## SP_0192 (UPF0297 protein SP_0192) in Streptococcus pneumoniae

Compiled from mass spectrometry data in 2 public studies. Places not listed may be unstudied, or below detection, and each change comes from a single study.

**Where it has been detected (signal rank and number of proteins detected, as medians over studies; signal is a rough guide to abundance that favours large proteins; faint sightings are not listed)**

  cultured cells; rank 410 of 1100 (2 studies, 390 to 430)

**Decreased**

  in vivo-mimicking metal medium (IVM-CDM) vs standard CDM [Streptococcus pneumoniae strain BHN100 cultured to exponential phase]: 1.8-fold (n=3)
  in vivo-mimicking metal medium (IVM-CDM) vs standard CDM [Streptococcus pneumoniae strain BHN418 cultured to exponential phase]: 1.9-fold (n=3)